**p38a Mitogen-activated protein kinase p38a, Drosophila melanogaster**

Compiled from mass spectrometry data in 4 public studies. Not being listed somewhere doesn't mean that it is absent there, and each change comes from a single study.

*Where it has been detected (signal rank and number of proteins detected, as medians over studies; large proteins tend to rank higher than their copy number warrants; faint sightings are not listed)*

- S2R+ cells	#2300 of 4200 (1 study)

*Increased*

- dissected guts of adult male Drosophila melanogaster | P. entomophila infection (6 h) vs uninfected | 2.4× (n=5)
- dissected guts of adult male Drosophila melanogaster | P. entomophila infection (16 h) vs uninfected | 3.1× (n=5)
- dissected guts of adult female Drosophila melanogaster | P. entomophila infection (16 h) vs uninfected | 4.2× (n=5)
- indirect flight muscles of adult Drosophila melanogaster | salm knockdown vs wild type | 1.6× (n=2)
- whole third instar Drosophila melanogaster larvae | POLγ exonuclease-deficient mtDNA mutator vs tamas wild-type control | 1.5× (n=4)